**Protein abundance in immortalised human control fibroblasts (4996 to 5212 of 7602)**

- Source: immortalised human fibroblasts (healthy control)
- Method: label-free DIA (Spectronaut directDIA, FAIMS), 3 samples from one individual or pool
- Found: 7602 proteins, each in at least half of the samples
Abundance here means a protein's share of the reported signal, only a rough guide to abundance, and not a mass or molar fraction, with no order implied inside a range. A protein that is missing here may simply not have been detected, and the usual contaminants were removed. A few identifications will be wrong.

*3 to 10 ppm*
- ABHD6
- ABLIM1
- AGO2
- AKAP13
- ALAS1
- ALG10/ALG10B
- ALG13
- ANKHD1
- APAF1
- ARB2A
- ARRDC1
- ARSA
- ATP11A
- BAP1
- BBX
- BID
- BLM
- BNIP2
- BNIP3
- BOLA1
- BRAT1
- BRMS1L
- C18orf21
- C3
- CAMLG
- CAMSAP2
- CASP8
- CENPP
- CENPS
- CEP43
- CHCHD1
- CHCHD4
- CHMP1B
- CIR1
- CKAP2L
- CLEC14A
- COG8
- COMMD3
- COMMD7
- COPZ2
- COQ7
- COQ9
- CPB1
- CRELD1
- CRIP2
- CRLF3
- CUL7
- DAXX
- DDB2
- DGLUCY
- DHDDS
- DHFR
- DLGAP4
- DNAJC21
- DNAJC5
- DOK1
- DPY19L4
- E2F4
- EEF1A2
- EPB41L5
- EPC1
- EPS8L2
- ERCC4
- ESS2
- EYA3
- FASTKD3
- FBLIM1
- FLAD1
- FLCN
- FMC1
- GET4
- GFUS
- GINS2
- GNPDA2
- GNPTG
- GPATCH8
- GPN3
- GRAMD2B
- GTF2H3
- GTPBP3
- H2BC20P/H2BC19P
- HAUS4
- HAUS5
- HDAC7
- HDDC2
- HERC2
- HMG20B
- HPDL
- IDUA
- IKBKB
- IL27RA
- IMPACT
- ING5
- ISOC1
- ITGA11
- JMJD1C
- KIF1C
- KRIT1
- LAMA4
- LENG1
- LMBRD1
- LPIN1
- LRCH4
- LRRC41
- LRRC8D
- LTBP2
- MALT1
- MAP2K1
- MAPK9
- MASTL
- MED18
- MED21
- MED29
- MED31
- MEMO1
- METTL14
- MEX3D
- MGAT4B
- MICAL1
- MINK1
- MIS18BP1
- MON1B
- MPP2
- MRM2
- MRPL35
- MRPL51
- MSL1
- MSL2
- MT-ND4
- MTA3
- MTO1
- MTR
- MXRA7
- NANP
- NME7
- NSRP1
- NT5C
- NUBP2
- NUDT2
- ODF2
- ORMDL3
- OXNAD1
- P2RX4
- PACS1
- PDK1
- PHF1
- PITHD1
- PPP1R12C
- PRCC
- PRKD2
- PTCD1
- PTGR3
- PYM1
- QTRT2
- RAB11FIP1
- RHOBTB3
- RMND5A
- RNASET2
- RNF170
- RNF220
- ROBO1
- RPLP1
- RPTOR
- RREB1
- SAC3D1
- SGO2
- SGTB
- SHFL
- SLC25A16
- SLC25A46
- SLC35E1
- SLC6A8
- SNX15
- SNX7
- SPG7
- SPOCK1
- STAT5B
- STXBP5
- SUMF1
- SUOX
- SYNRG
- TAF12
- TASOR2
- TATDN1
- TBX15
- TCTN3
- TFPI
- TGFBR2
- TGM2
- TIMMDC1
- TIPIN
- TLE3
- TMEM154
- TMEM35B
- TOR2A
- TPRKB
- TPST1
- TRAF2
- TRAPPC2L
- TRIM16
- TRIM5
- TRMU
- TTC17
- TTK
- UAP1L1
- UBAP2
- UBFD1
- UEVLD
- UFC1
- VPS36
- VPS52
- WBP4
- WDR13
- WRAP53
- YBEY
- ZFYVE21
- ZGPAT